## BT_1490 – YncE family protein, Bacteroides thetaiotaomicron [Q8A7N4]

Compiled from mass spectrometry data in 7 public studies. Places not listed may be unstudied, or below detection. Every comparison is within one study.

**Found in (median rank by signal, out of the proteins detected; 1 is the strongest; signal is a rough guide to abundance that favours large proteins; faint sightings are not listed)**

cultured cells	rank 1200 of 2000 (3 studies, 990 to 1500)
cultured cells (Bacteroides thetaiotaomicron with Agathobacter rectalis)	rank 1300 of 2000 (1 study)

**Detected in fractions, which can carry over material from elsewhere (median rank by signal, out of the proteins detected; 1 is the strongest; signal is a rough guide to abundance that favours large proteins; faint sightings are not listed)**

cultured cells, outer membrane vesicles	rank 160 of 760 (1 study)
cultured cells, membranes	rank 380 of 3200 (1 study)

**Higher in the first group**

0.4 nM vs 40 nM cyanocobalamin [membrane fraction of anaerobically grown Bacteroides thetaiotaomicron cultures in minimal medium]: 34× (n=10)
glucose-6-phosphate dehydrogenase (BT1221) deletion vs wild type [outer membrane vesicles from cultures of Bacteroides thetaiotaomicron VPI-5482]: 1.5× (n=5)

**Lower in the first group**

egg-white protein vs glucose as sole carbon source [Bacteroides thetaiotaomicron VPI-5482 cultures in minimal medium]: 8.4× (n=3)
mucin vs glucose as sole carbon source [Bacteroides thetaiotaomicron VPI-5482 cultures in minimal medium]: 14× (n=3)
soy protein vs glucose as sole carbon source [Bacteroides thetaiotaomicron VPI-5482 cultures in minimal medium]: 8.3× (n=3)

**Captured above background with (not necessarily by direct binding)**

B12-ABP probe vs unlabeled vitamin B12, both clicked with biotin-azide [streptavidin enrichment from Bacteroides thetaiotaomicron cells grown in minimal medium]: quantified only in B12-ABP with biotin (n=4)